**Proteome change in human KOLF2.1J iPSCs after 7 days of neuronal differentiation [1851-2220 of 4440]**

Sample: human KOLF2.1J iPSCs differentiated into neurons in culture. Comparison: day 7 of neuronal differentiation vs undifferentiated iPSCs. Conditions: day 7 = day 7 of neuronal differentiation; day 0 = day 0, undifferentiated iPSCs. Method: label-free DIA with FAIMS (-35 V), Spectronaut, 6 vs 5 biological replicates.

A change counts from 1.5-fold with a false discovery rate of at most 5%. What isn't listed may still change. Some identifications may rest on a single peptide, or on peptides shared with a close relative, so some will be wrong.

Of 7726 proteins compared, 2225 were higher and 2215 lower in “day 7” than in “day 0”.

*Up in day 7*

| gene | protein name | fold change | same direction in |
| --- | --- | --- | --- |
| ADD2 | Beta-adducin | 3.5× | 6/6 |
| BTBD9 | BTB/POZ domain-containing protein 9 | 3.5× | 4/4 |
| ENO2 | Gamma-enolase | 3.5× | 6/6 |
| RASSF4 | Ras association domain-containing protein 4 | 3.5× | 6/6 |
| FAM241B | Protein FAM241B | 3.5× | 4/4 |
| RHBDD2 | Rhomboid domain-containing protein 2 | 3.5× | 6/6 |
| ST18 | Suppression of tumorigenicity 18 protein | 3.5× | 6/6 |
| ACTR1B | Beta-centractin | 3.5× | 6/6 |
| H2BC20P/H2BC19P | Putative histone H2B type 2-C | 3.5× | 6/6 |
| NDUFV3 | NADH dehydrogenase [ubiquinone] flavoprotein 3, mitochondrial | 3.5× | 6/6 |
| SOX11 | Transcription factor SOX-11 | 3.4× | 6/6 |
| ISL2 | Insulin gene enhancer protein ISL-2 | 3.4× | 6/6 |
| CTIF | CBP80/20-dependent translation initiation factor | 3.4× | 6/6 |
| HS6ST1 | Heparan-sulfate 6-O-sulfotransferase 1 | 3.4× | 6/6 |
| HSD17B11 | Estradiol 17-beta-dehydrogenase 11 | 3.4× | 6/6 |
| MTMR7 | Phosphatidylinositol-3-phosphate phosphatase MTMR7 | 3.4× | 6/6 |
| SHOC2 | Leucine-rich repeat protein SHOC-2 | 3.4× | 6/6 |
| PTGFRN | Prostaglandin F2 receptor negative regulator | 3.4× | 6/6 |
| GRIA4 | Glutamate receptor 4 | 3.4× | 5/5 |
| GNAI2 | Guanine nucleotide-binding protein G(i) subunit alpha-2 | 3.4× | 6/6 |
| NDUFA11 | NADH dehydrogenase [ubiquinone] 1 alpha subcomplex subunit 11 | 3.4× | 6/6 |
| TPPP3 | Tubulin polymerization-promoting protein family member 3 | 3.4× | 6/6 |
| ABHD16A | Phosphatidylserine lipase ABHD16A | 3.4× | 6/6 |
| LANCL1 | Glutathione S-transferase LANCL1 | 3.4× | 6/6 |
| SNX4 | Sorting nexin-4 | 3.4× | 6/6 |
| EVI5L | EVI5-like protein | 3.4× | 6/6 |
| MAPK8 | Mitogen-activated protein kinase 8 | 3.4× | 6/6 |
| CEP128 | Centrosomal protein of 128 kDa | 3.4× | 6/6 |
| KIF26A | Kinesin-like protein KIF26A | 3.4× | 6/6 |
| SLC25A25 | Mitochondrial adenyl nucleotide antiporter SLC25A25 | 3.4× | 6/6 |
| SIAE | Sialate O-acetylesterase | 3.4× | 6/6 |
| RAB33A | Ras-related protein Rab-33A | 3.4× | 6/6 |
| SGCB | Beta-sarcoglycan | 3.4× | 6/6 |
| MACF1 | Microtubule actin crosslinking factor 1 | 3.4× | 6/6 |
| SNX19 | Sorting nexin-19 | 3.4× | 6/6 |
| PRXL2A | Peroxiredoxin-like 2A | 3.4× | 6/6 |
| FAM171A2 | Protein FAM171A2 | 3.4× | 6/6 |
| ARPIN | Arpin | 3.4× | 6/6 |
| ATCAY | Caytaxin | 3.3× | 6/6 |
| SACS | Sacsin | 3.3× | 6/6 |
| PHETA2 | Sesquipedalian-2 | 3.3× | 2/2 |
| FBXW8 | F-box/WD repeat-containing protein 8 | 3.3× | 6/6 |
| TRAPPC14 | Trafficking protein particle complex subunit 14 | 3.3× | 6/6 |
| FLOT1 | Flotillin-1 | 3.3× | 6/6 |
| NSD3 | Histone-lysine N-methyltransferase NSD3 | 3.3× | 6/6 |
| CDIPT | CDP-diacylglycerol--inositol 3-phosphatidyltransferase | 3.3× | 4/5 |
| PIP4P1 | Type 1 phosphatidylinositol 4,5-bisphosphate 4-phosphatase | 3.3× | 6/6 |
| ANKRD50 | Ankyrin repeat domain-containing protein 50 | 3.3× | 6/6 |
| TMEM43 | Transmembrane protein 43 | 3.3× | 6/6 |
| SLC30A1 | Proton-coupled zinc antiporter SLC30A1 | 3.3× | 6/6 |
| TSPAN14 | Tetraspanin-14 | 3.3× | 6/6 |
| ABR | Active breakpoint cluster region-related protein | 3.3× | 6/6 |
| DHRS11 | Dehydrogenase/reductase SDR family member 11 | 3.3× | 5/5 |
| VDAC3 | Non-selective voltage-gated ion channel VDAC3 | 3.3× | 6/6 |
| PIP4P2 | Type 2 phosphatidylinositol 4,5-bisphosphate 4-phosphatase | 3.3× | 6/6 |
| CYTH1 | Cytohesin-1 | 3.3× | 6/6 |
| ELFN1 | Protein ELFN1 | 3.3× | 6/6 |
| TUBB2B | Tubulin beta-2B chain | 3.3× | 6/6 |
| RBM4B | RNA-binding protein 4B | 3.3× | 6/6 |
| SESTD1 | SEC14 domain and spectrin repeat-containing protein 1 | 3.3× | 6/6 |
| GNB2 | Guanine nucleotide-binding protein G(I)/G(S)/G(T) subunit beta-2 | 3.3× | 6/6 |
| ZNF32 | Zinc finger protein 32 | 3.3× | 3/3 |
| TIGD2 | Tigger transposable element-derived protein 2 | 3.3× | 6/6 |
| SOS2 | Son of sevenless homolog 2 | 3.3× | 6/6 |
| GSK3B | Glycogen synthase kinase-3 beta | 3.3× | 6/6 |
| RTN4 |  | 3.3× | 6/6 |
| RUNX1T1 | Protein CBFA2T1 | 3.3× | 6/6 |
| CCDC127 | Coiled-coil domain-containing protein 127 | 3.3× | 6/6 |
| BCORL1 | BCL-6 corepressor-like protein 1 | 3.3× | 6/6 |
| DLGAP4 | Disks large-associated protein 4 | 3.3× | 6/6 |
| NAP1L5 | Nucleosome assembly protein 1-like 5 | 3.3× | 6/6 |
| ULBP3 | UL16-binding protein 3 | 3.2× | 6/6 |
| CYB5R2 | NADH-cytochrome b5 reductase 2 | 3.2× | 6/6 |
| MAPRE2 | Microtubule associated protein RP/EB family member 2 | 3.2× | 6/6 |
| ZFYVE1 | Zinc finger FYVE domain-containing protein 1 | 3.2× | 6/6 |
| SCUBE1 | Signal peptide, CUB and EGF-like domain-containing protein 1 | 3.2× | 6/6 |
| PCDHA4 | Protocadherin alpha-4 | 3.2× | 6/6 |
| PHF1 | PHD finger protein 1 | 3.2× | 6/6 |
| SCARB2 | Lysosome membrane protein 2 | 3.2× | 6/6 |
| TTC28 | Tetratricopeptide repeat protein 28 | 3.2× | 6/6 |
| YKT6 | Synaptobrevin homolog YKT6 | 3.2× | 6/6 |
| H3C1/H3-3A/H3-4/… | Histone H3.1 | 3.2× | 6/6 |
| GSDME | Gasdermin-E | 3.2× | 6/6 |
| SNX29 | Sorting nexin-29 | 3.2× | 6/6 |
| RSBN1 | Lysine-specific demethylase 9 | 3.2× | 6/6 |
| TMED4 | Transmembrane emp24 domain-containing protein 4 | 3.2× | 6/6 |
| SLC22A17 | Solute carrier family 22 member 17 | 3.2× | 6/6 |
| SLC25A36 | Solute carrier family 25 member 36 | 3.2× | 6/6 |
| EHD2 | EH domain-containing protein 2 | 3.2× | 6/6 |
| SDC2 | Syndecan-2 | 3.2× | 6/6 |
| DPP7 | Dipeptidyl peptidase 2 | 3.2× | 6/6 |
| ACTR1A | Alpha-centractin | 3.2× | 6/6 |
| LIN28B | Lin-28 homolog B | 3.2× | 6/6 |
| ASS1 | Argininosuccinate synthase | 3.2× | 6/6 |
| DNAJC5 | DnaJ homolog subfamily C member 5 | 3.2× | 6/6 |
| RALB | Ras-related protein Ral-B | 3.2× | 6/6 |
| SLC30A9 | Proton-coupled zinc antiporter SLC30A9, mitochondrial | 3.2× | 6/6 |
| APOOL | MICOS complex subunit MIC27 | 3.2× | 6/6 |
| B3GAT3 | Galactosylgalactosylxylosylprotein 3-beta-glucuronosyltransferase 3 | 3.1× | 6/6 |
| GNAQ | Guanine nucleotide-binding protein G(q) subunit alpha | 3.1× | 6/6 |
| NDUFS5 | NADH dehydrogenase [ubiquinone] iron-sulfur protein 5 | 3.1× | 6/6 |
| MGST3 | Glutathione S-transferase 3, mitochondrial | 3.1× | 6/6 |
| AGRN | Agrin | 3.1× | 6/6 |
| CLMN | Calmin | 3.1× | 6/6 |
| PIGX | GPI alpha-1,4-mannosyltransferase I, stabilizing subunit | 3.1× | 5/5 |
| ADSS1 | Adenylosuccinate synthetase isozyme 1 | 3.1× | 5/5 |
| TOMM40L | Mitochondrial import receptor subunit TOM40B | 3.1× | 6/6 |
| ACSF3 | Malonate--CoA ligase ACSF3, mitochondrial | 3.1× | 6/6 |
| HDGFL3 | Hepatoma-derived growth factor-related protein 3 | 3.1× | 6/6 |
| HNRNPR | Heterogeneous nuclear ribonucleoprotein R | 3.1× | 6/6 |
| C5orf24 | UPF0461 protein C5orf24 | 3.1× | 6/6 |
| ASTN2 | Astrotactin-2 | 3.1× | 6/6 |
| PIK3CA | Phosphatidylinositol 4,5-bisphosphate 3-kinase catalytic subunit alpha isoform | 3.1× | 6/6 |
| TTLL5 | Tubulin polyglutamylase TTLL5 | 3.1× | 2/2 |
| CYFIP2 | Cytoplasmic FMR1-interacting protein 2 | 3.1× | 6/6 |
| CDC42BPB | Serine/threonine-protein kinase MRCK beta | 3.1× | 6/6 |
| ALDH2 | Aldehyde dehydrogenase, mitochondrial | 3.1× | 6/6 |
| SEC13 | Protein SEC13 homolog | 3.1× | 6/6 |
| DAPK1 | Death-associated protein kinase 1 | 3.1× | 6/6 |
| GAS2L3 | GAS2-like protein 3 | 3.1× | 6/6 |
| CBLB | E3 ubiquitin-protein ligase CBL-B | 3.1× | 6/6 |
| NOL4L | Nucleolar protein 4 like | 3.1× | 6/6 |
| PTPDC1 | Protein tyrosine phosphatase domain-containing protein 1 | 3.1× | 4/4 |
| HARS2 | Histidine--tRNA ligase, mitochondrial | 3.1× | 6/6 |
| PTEN | Phosphatidylinositol 3,4,5-trisphosphate 3-phosphatase and dual-specificity protein phosphatase PTEN | 3.1× | 6/6 |
| SERINC3 | Serine incorporator 3 | 3.1× | 5/5 |
| ARPC5 | Actin-related protein 2/3 complex subunit 5 | 3.1× | 5/5 |
| PDXP | Chronophin | 3.1× | 6/6 |
| IQSEC1 | IQ motif and SEC7 domain-containing protein 1 | 3.1× | 6/6 |
| DPP8 | Dipeptidyl peptidase 8 | 3.1× | 4/4 |
| TBC1D20 | TBC1 domain family member 20 | 3.1× | 6/6 |
| NMT2 | Glycylpeptide N-tetradecanoyltransferase 2 | 3.1× | 6/6 |
| GPR89A/GPR89B | Golgi pH regulator A | 3.1× | 6/6 |
| MPDU1 | Mannose-P-dolichol utilization defect 1 protein | 3× | 6/6 |
| INTS10 | Integrator complex subunit 10 | 3× | 6/6 |
| CYB5R4 | Cytochrome b5 reductase 4 | 3× | 6/6 |
| NCS1 | Neuronal calcium sensor 1 | 3× | 6/6 |
| PHF21A | PHD finger protein 21A | 3× | 6/6 |
| ABCC10 | ATP-binding cassette sub-family C member 10 | 3× | 6/6 |
| SNAPIN | SNARE-associated protein Snapin | 3× | 6/6 |
| VEZT | Vezatin | 3× | 6/6 |
| ENC1 | Ectoderm-neural cortex protein 1 | 3× | 6/6 |
| FNDC3A | Fibronectin type-III domain-containing protein 3A | 3× | 6/6 |
| ZNF618 | Zinc finger protein 618 | 3× | 6/6 |
| NEDD4L | E3 ubiquitin-protein ligase NEDD4-like | 3× | 6/6 |
| ZNF624 | Zinc finger protein 624 | 3× | 6/6 |
| ARVCF | Splicing regulator ARVCF | 3× | 6/6 |
| PTPRS | Receptor-type tyrosine-protein phosphatase S | 3× | 6/6 |
| C8orf82 | UPF0598 protein C8orf82 | 3× | 6/6 |
| ACADVL | Very long-chain specific acyl-CoA dehydrogenase, mitochondrial | 3× | 6/6 |
| CADM4 | Cell adhesion molecule 4 | 3× | 6/6 |
| HK1 | Hexokinase-1 | 3× | 6/6 |
| SNX11 | Sorting nexin-11 | 3× | 6/6 |
| KCTD21 | BTB/POZ domain-containing protein KCTD21 | 3× | 3/3 |
| RAB1B | Ras-related protein Rab-1B | 3× | 6/6 |
| NBEA | Neurobeachin | 3× | 6/6 |
| SOS1 | Son of sevenless homolog 1 | 3× | 6/6 |
| CENPV | Centromere protein V | 3× | 6/6 |
| MMP14 | Matrix metalloproteinase-14 | 3× | 5/6 |
| TMEM219 | Insulin-like growth factor-binding protein 3 receptor | 3× | 6/6 |
| CLK3 | Dual specificity protein kinase CLK3 | 3× | 6/6 |
| CIRBP | Cold-inducible RNA-binding protein | 3× | 6/6 |
| IRGQ | Immunity-related GTPase family Q protein | 3× | 6/6 |
| APBA2 | Amyloid-beta A4 precursor protein-binding family A member 2 | 3× | 6/6 |
| NMNAT1 | Nicotinamide/nicotinic acid mononucleotide adenylyltransferase 1 | 3× | 6/6 |
| OXR1 | Oxidation resistance protein 1 | 2.9× | 6/6 |
| ALG9 | Alpha-1,2-mannosyltransferase ALG9 | 2.9× | 6/6 |
| ACVR1B | Activin receptor type-1B | 2.9× | 6/6 |
| SLC25A14 | Brain mitochondrial carrier protein 1 | 2.9× | 6/6 |
| CLMP | CXADR-like membrane protein | 2.9× | 6/6 |
| MTMR9 | Myotubularin-related protein 9 | 2.9× | 6/6 |
| SLC44A5 | Choline transporter-like protein 5 | 2.9× | 5/5 |
| MAPK10 | Stress-activated protein kinase JNK | 2.9× | 6/6 |
| TMEM14C | Transmembrane protein 14C | 2.9× | 6/6 |
| NAXD | ATP-dependent (S)-NAD(P)H-hydrate dehydratase | 2.9× | 6/6 |
| KIAA1217 | Sickle tail protein homolog | 2.9× | 6/6 |
| PHF20L1 | PHD finger protein 20-like protein 1 | 2.9× | 6/6 |
| HOOK3 | Protein Hook homolog 3 | 2.9× | 6/6 |
| CCDC120 | Coiled-coil domain-containing protein 120 | 2.9× | 6/6 |
| FN3K | Fructosamine-3-kinase | 2.9× | 6/6 |
| MEGF8 | Multiple epidermal growth factor-like domains protein 8 | 2.9× | 6/6 |
| GALNT17 | Polypeptide N-acetylgalactosaminyltransferase 17 | 2.9× | 4/4 |
| CAMKK2 | Calcium/calmodulin-dependent protein kinase kinase 2 | 2.9× | 6/6 |
| DCAF5 | DDB1- and CUL4-associated factor 5 | 2.9× | 6/6 |
| COX17 | Cytochrome c oxidase copper chaperone | 2.9× | 6/6 |

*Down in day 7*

| gene | description | fold change | same direction in |
| --- | --- | --- | --- |
| NPEPL1 | Probable aminopeptidase NPEPL1 | 2.9× | 5/6 |
| SASH1 | SAM and SH3 domain-containing protein 1 | 2.9× | 6/6 |
| DIAPH1 | Protein diaphanous homolog 1 | 2.9× | 6/6 |
| ACAP2 | Arf-GAP with coiled-coil, ANK repeat and PH domain-containing protein 2 | 2.8× | 6/6 |
| HMGN5 | High mobility group nucleosome-binding domain-containing protein 5 | 2.8× | 6/6 |
| GIGYF1 | GRB10-interacting GYF protein 1 | 2.8× | 6/6 |
| MORF4L1 | Mortality factor 4-like protein 1 | 2.8× | 6/6 |
| INPPL1 | Phosphatidylinositol 3,4,5-trisphosphate 5-phosphatase 2 | 2.8× | 6/6 |
| HPS5 | BLOC-2 complex member HPS5 | 2.8× | 6/6 |
| PROM1 | Prominin-1 | 2.8× | 6/6 |
| TCIRG1 | V-type proton ATPase 116 kDa subunit a 3 | 2.8× | 2/2 |
| METTL18 | Histidine protein methyltransferase 1 homolog | 2.8× | 6/6 |
| UCK1 | Uridine-cytidine kinase 1 | 2.8× | 3/3 |
| GNL2 | Nucleolar GTP-binding protein 2 | 2.8× | 6/6 |
| QTRT2 | Queuine tRNA-ribosyltransferase accessory subunit 2 | 2.8× | 6/6 |
| AGO2 | Protein argonaute-2 | 2.8× | 6/6 |
| ARFIP1 | Arfaptin-1 | 2.8× | 6/6 |
| MIIP | Migration and invasion-inhibitory protein | 2.8× | 2/2 |
| DNAJC1 | DnaJ homolog subfamily C member 1 | 2.8× | 6/6 |
| NFKBIB | NF-kappa-B inhibitor beta | 2.8× | 5/5 |
| EMG1 | Ribosomal RNA small subunit methyltransferase NEP1 | 2.8× | 6/6 |
| VRK3 | Serine/threonine-protein kinase VRK3 | 2.8× | 5/5 |
| ANKRD52 | Serine/threonine-protein phosphatase 6 regulatory ankyrin repeat subunit C | 2.8× | 4/4 |
| INPP5B | Type II inositol 1,4,5-trisphosphate 5-phosphatase | 2.8× | 5/5 |
| EEF2 | Elongation factor 2 | 2.8× | 6/6 |
| CHDH | Choline dehydrogenase, mitochondrial | 2.8× | 4/4 |
| CTDSPL2 | CTD small phosphatase-like protein 2 | 2.8× | 6/6 |
| HNRNPF | Heterogeneous nuclear ribonucleoprotein F | 2.8× | 6/6 |
| KIN | DNA/RNA-binding protein KIN17 | 2.8× | 6/6 |
| GTF2H1 | General transcription factor IIH subunit 1 | 2.8× | 5/5 |
| EPB41L2 | Band 4.1-like protein 2 | 2.8× | 6/6 |
| SAV1 | Protein salvador homolog 1 | 2.8× | 4/4 |
| ZCCHC9 | Zinc finger CCHC domain-containing protein 9 | 2.8× | 6/6 |
| ZNF93 | Zinc finger protein 93 | 2.8× | 2/2 |
| IPO5 | Importin-5 | 2.8× | 6/6 |
| MIER3 | Mesoderm induction early response protein 3 | 2.8× | 2/2 |
| CENATAC | Centrosomal AT-AC splicing factor | 2.8× | 5/5 |
| CASKIN2 | Caskin-2 | 2.8× | 6/6 |
| GNB1L | Guanine nucleotide-binding protein subunit beta-like protein 1 | 2.8× | 3/3 |
| TES | Testin | 2.8× | 5/5 |
| ITSN2 | Intersectin-2 | 2.8× | 6/6 |
| DNPH1 | 5-hydroxymethyl-dUMP N-hydrolase | 2.8× | 6/6 |
| PMS2P11 | Putative postmeiotic segregation increased 2-like protein 11 | 2.8× | 4/4 |
| PIBF1 | Progesterone-induced-blocking factor 1 | 2.8× | 5/6 |
| FKBP5 | Peptidyl-prolyl cis-trans isomerase FKBP5 | 2.8× | 6/6 |
| RANBP1 | Ran-specific GTPase-activating protein | 2.8× | 6/6 |
| ZUP1 | Zinc finger-containing ubiquitin peptidase 1 | 2.7× | 5/5 |
| LYAR | Cell growth-regulating nucleolar protein | 2.7× | 6/6 |
| CEBPZ | CCAAT/enhancer-binding protein zeta | 2.7× | 6/6 |
| TOR1AIP2 | Torsin-1A-interacting protein 2 | 2.7× | 6/6 |
| UBR5 | E3 ubiquitin-protein ligase UBR5 | 2.7× | 6/6 |
| GRWD1 | Glutamate-rich WD repeat-containing protein 1 | 2.7× | 6/6 |
| MYBBP1A | Myb-binding protein 1A | 2.7× | 6/6 |
| NSD1 | Histone-lysine N-methyltransferase, H3 lysine-36 specific | 2.7× | 6/6 |
| PINX1 | PIN2/TERF1-interacting telomerase inhibitor 1 | 2.7× | 6/6 |
| ISYNA1 | Inositol-3-phosphate synthase 1 | 2.7× | 6/6 |
| GALNT10 | Polypeptide N-acetylgalactosaminyltransferase 10 | 2.7× | 3/3 |
| SYAP1 | Synapse-associated protein 1 | 2.7× | 3/3 |
| ZNF511 | Zinc finger protein 511 | 2.7× | 5/5 |
| NUDT4 | Diphosphoinositol polyphosphate phosphohydrolase 2 | 2.7× | 5/5 |
| ASTE1 | Single-strand DNA endonuclease ASTE1 | 2.7× | 5/5 |
| ICE2 | Little elongation complex subunit 2 | 2.7× | 4/4 |
| GCLC | Glutamate--cysteine ligase catalytic subunit | 2.7× | 6/6 |
| FASTKD3 | FAST kinase domain-containing protein 3, mitochondrial | 2.7× | 6/6 |
| CLINT1 | Clathrin interactor 1 | 2.7× | 6/6 |
| ZNF195 | Zinc finger protein 195 | 2.7× | 6/6 |
| NCOA4 | Nuclear receptor coactivator 4 | 2.7× | 5/5 |
| NAA15 | N-alpha-acetyltransferase 15, NatA auxiliary subunit | 2.7× | 6/6 |
| RRBP1 | Ribosome-binding protein 1 | 2.7× | 6/6 |
| RPS12 | Small ribosomal subunit protein eS12 | 2.7× | 6/6 |
| PMS1 | PMS1 protein homolog 1 | 2.7× | 6/6 |
| GGCX | Vitamin K-dependent gamma-carboxylase | 2.7× | 6/6 |
| ATP6V0A2 | V-type proton ATPase 116 kDa subunit a 2 | 2.7× | 6/6 |
| RPS21 | Small ribosomal subunit protein eS21 | 2.7× | 6/6 |
| PPP1R12A | Protein phosphatase 1 regulatory subunit 12A | 2.7× | 6/6 |
| EHD3 | EH domain-containing protein 3 | 2.7× | 3/3 |
| REXO2 | Oligoribonuclease, mitochondrial | 2.7× | 6/6 |
| NAP1L1 | Nucleosome assembly protein 1 like 1 | 2.7× | 6/6 |
| NEK3 | Serine/threonine-protein kinase Nek3 | 2.7× | 2/2 |
| EDRF1 | Erythroid differentiation-related factor 1 | 2.7× | 6/6 |
| FOXN3 | Forkhead box protein N3 | 2.7× | 6/6 |
| PGAP6 | Post-GPI attachment to proteins factor 6 | 2.7× | 4/4 |
| MVB12A | Multivesicular body subunit 12A | 2.7× | 6/6 |
| DNAAF2 | Protein kintoun | 2.7× | 2/2 |
| RPS15 | Small ribosomal subunit protein uS19 | 2.7× | 6/6 |
| SPOUT1 | 28S rRNA (uridine-N(3))-methyltransferase | 2.7× | 6/6 |
| BECN1 | Beclin-1 | 2.7× | 2/2 |
| VPS13B | Intermembrane lipid transfer protein VPS13B | 2.7× | 4/5 |
| DHX37 | Probable ATP-dependent RNA helicase DHX37 | 2.7× | 6/6 |
| ASNS | Asparagine synthetase [glutamine-hydrolyzing] | 2.7× | 6/6 |
| SQSTM1 | Sequestosome-1 | 2.7× | 6/6 |
| PLBD1 | Phospholipase B-like 1 | 2.7× | 5/5 |
| CPSF3 | Cleavage and polyadenylation specificity factor subunit 3 | 2.7× | 6/6 |
| SEPTIN8 | Septin-8 | 2.7× | 6/6 |
| PSME3 | Proteasome activator complex subunit 3 | 2.7× | 6/6 |
| NOP14 | Nucleolar protein 14 | 2.7× | 6/6 |
| DCAF8 | DDB1- and CUL4-associated factor 8 | 2.7× | 6/6 |
| TPCN1 | Two pore channel protein 1 | 2.7× | 4/4 |
| BAG2 | BAG family molecular chaperone regulator 2 | 2.7× | 6/6 |
| SCRN2 | Secernin-2 | 2.7× | 3/3 |
| CUL4A | Cullin-4A | 2.7× | 6/6 |
| NVL | Nuclear valosin-containing protein-like | 2.7× | 6/6 |
| NHSL3 | NHS-like protein 3 | 2.7× | 6/6 |
| PTBP1 | Polypyrimidine tract-binding protein 1 | 2.7× | 6/6 |
| GPN3 | GPN-loop GTPase 3 | 2.7× | 6/6 |
| ARK2N | Protein ARK2N | 2.7× | 6/6 |
| CDV3 | Protein CDV3 homolog | 2.7× | 6/6 |
| RPS18 | Small ribosomal subunit protein uS13 | 2.7× | 6/6 |
| SETD6 | N-lysine methyltransferase SETD6 | 2.7× | 6/6 |
| WDR74 | WD repeat-containing protein 74 | 2.7× | 6/6 |
| NELFCD | Negative elongation factor C/D | 2.7× | 6/6 |
| RPS6KA1 | Ribosomal protein S6 kinase alpha-1 | 2.7× | 6/6 |
| PES1 | Pescadillo homolog | 2.6× | 6/6 |
| USP4 | Ubiquitin carboxyl-terminal hydrolase 4 | 2.6× | 6/6 |
| FBRSL1 | Fibrosin-1-like protein | 2.6× | 6/6 |
| HOOK1 | Protein Hook homolog 1 | 2.6× | 2/2 |
| NUFIP2 | FMR1-interacting protein NUFIP2 | 2.6× | 6/6 |
| MGA | MAX gene-associated protein | 2.6× | 6/6 |
| LTBP1 | Latent-transforming growth factor beta-binding protein 1 | 2.6× | 4/4 |
| STX18 | Syntaxin-18 | 2.6× | 4/4 |
| TAF6 | Transcription initiation factor TFIID subunit 6 | 2.6× | 6/6 |
| GCA | Grancalcin | 2.6× | 5/5 |
| NOC4L | Nucleolar complex protein 4 homolog | 2.6× | 6/6 |
| PDXDC1 | Pyridoxal-dependent decarboxylase domain-containing protein 1 | 2.6× | 6/6 |
| POLR1H | DNA-directed RNA polymerase I subunit RPA12 | 2.6× | 5/5 |
| WDR3 | WD repeat-containing protein 3 | 2.6× | 6/6 |
| THUMPD3 | tRNA (guanine(6)-N(2))-methyltransferase THUMP3 | 2.6× | 6/6 |
| RPA3 | Replication protein A 14 kDa subunit | 2.6× | 6/6 |
| RPL18 | Large ribosomal subunit protein eL18 | 2.6× | 6/6 |
| LARGE2 | Xylosyl- and glucuronyltransferase LARGE2 | 2.6× | 4/4 |
| C8orf88 | Uncharacterized protein C8orf88 | 2.6× | 5/5 |
| BUD23 | 18S rRNA (guanine-N(7))-methyltransferase | 2.6× | 5/5 |
| METAP1 | Methionine aminopeptidase 1 | 2.6× | 6/6 |
| CTSL | Procathepsin L | 2.6× | 6/6 |
| SCAF11 | Protein SCAF11 | 2.6× | 6/6 |
| MTRF1 | Peptide chain release factor 1, mitochondrial | 2.6× | 6/6 |
| NSMCE3 | Non-structural maintenance of chromosomes element 3 homolog | 2.6× | 4/4 |
| NACA | Nascent polypeptide-associated complex subunit alpha, muscle-specific form | 2.6× | 6/6 |
| MGME1 | Mitochondrial genome maintenance exonuclease 1 | 2.6× | 6/6 |
| RPS19 | Small ribosomal subunit protein eS19 | 2.6× | 6/6 |
| KCT2 | Keratinocyte-associated transmembrane protein 2 | 2.6× | 4/4 |
| DCAF13 | DDB1- and CUL4-associated factor 13 | 2.6× | 6/6 |
| BICD2 | Protein bicaudal D homolog 2 | 2.6× | 5/5 |
| CSE1L | Exportin-2 | 2.6× | 6/6 |
| DENND4C | DENN domain-containing protein 4C | 2.6× | 6/6 |
| POLR2G | DNA-directed RNA polymerase II subunit RPB7 | 2.6× | 6/6 |
| MTERF3 | Transcription termination factor 3, mitochondrial | 2.6× | 5/5 |
| PPM1G | Protein phosphatase 1G | 2.6× | 6/6 |
| HPSE | Heparanase | 2.6× | 2/2 |
| ZNF766 | Zinc finger protein 766 | 2.6× | 3/3 |
| RBM41 | RNA-binding protein 41 | 2.6× | 3/3 |
| GPX7 | Glutathione peroxidase 7 | 2.6× | 2/2 |
| RPL15 | Large ribosomal subunit protein eL15 | 2.6× | 6/6 |
| RHOG | Rho-related GTP-binding protein RhoG | 2.6× | 6/6 |
| LASP1 | LIM and SH3 domain protein 1 | 2.6× | 6/6 |
| BEND3 | BEN domain-containing protein 3 | 2.6× | 6/6 |
| GFPT1 | Glutamine--fructose-6-phosphate aminotransferase [isomerizing] 1 | 2.6× | 6/6 |
| NIFK | MKI67 FHA domain-interacting nucleolar phosphoprotein | 2.6× | 6/6 |
| RPS6KA4 | Ribosomal protein S6 kinase alpha-4 | 2.6× | 4/4 |
| NSMAF | Protein FAN | 2.6× | 3/3 |
| PRDX6 | Peroxiredoxin-6 | 2.6× | 6/6 |
| SIRT6 | NAD-dependent protein deacylase sirtuin-6 | 2.6× | 6/6 |
| PUM3 | Pumilio homolog 3 | 2.6× | 6/6 |
| STK35 | Serine/threonine-protein kinase 35 | 2.6× | 4/4 |
| RRN3P2/RRN3 | Putative RRN3-like protein RRN3P2 | 2.6× | 6/6 |
| OPLAH | 5-oxoprolinase | 2.6× | 6/6 |
| IMPDH2 | Inosine-5'-monophosphate dehydrogenase 2 | 2.6× | 6/6 |
| RAB13 | Ras-related protein Rab-13 | 2.6× | 6/6 |
| TAGLN2 | Transgelin-2 | 2.5× | 6/6 |
| NAA40 | N-alpha-acetyltransferase 40 | 2.5× | 5/6 |
| FBLN1 | Fibulin-1 | 2.5× | 6/6 |
| WDR36 | WD repeat-containing protein 36 | 2.5× | 6/6 |
| SLC18B1 | MFS-type transporter SLC18B1 | 2.5× | 3/3 |
| SET | Protein SET | 2.5× | 6/6 |
| CC2D1A | Coiled-coil and C2 domain-containing protein 1A | 2.5× | 6/6 |
| UBR2 | E3 ubiquitin-protein ligase UBR2 | 2.5× | 6/6 |
| HAUS3 | HAUS augmin-like complex subunit 3 | 2.5× | 5/5 |
| MTHFD1 | C-1-tetrahydrofolate synthase, cytoplasmic | 2.5× | 6/6 |
| CDKAL1 | Threonylcarbamoyladenosine tRNA methylthiotransferase | 2.5× | 6/6 |
| PHKG2 | Phosphorylase b kinase gamma catalytic chain, liver/testis isoform | 2.5× | 4/4 |
| B4GALNT1 | Beta-1,4 N-acetylgalactosaminyltransferase 1 | 2.5× | 6/6 |
| EIF5A | Eukaryotic translation initiation factor 5A-1 | 2.5× | 6/6 |
| HEATR1 | HEAT repeat-containing protein 1 | 2.5× | 6/6 |
| NYNRIN | Protein NYNRIN | 2.5× | 5/5 |
| MPHOSPH6 | M-phase phosphoprotein 6 | 2.5× | 6/6 |